## EYS (Protein eyes shut homolog), Homo sapiens

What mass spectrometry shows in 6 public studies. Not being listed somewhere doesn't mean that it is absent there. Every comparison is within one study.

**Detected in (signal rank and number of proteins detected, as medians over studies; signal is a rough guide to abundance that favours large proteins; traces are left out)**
vitreous humor; rank 360 of 640 (1 study)
aqueous humor; rank 620 of 1500 (2 studies, 580 to 660)
lymphoma cell lines; rank 3500 of 9100 (1 study)
D283 Med cells; rank 6700 of 9600 (1 study)

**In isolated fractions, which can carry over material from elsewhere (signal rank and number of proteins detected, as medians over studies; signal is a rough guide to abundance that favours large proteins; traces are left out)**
retina, RIPA buffer extract; rank 930 of 4600 (1 study)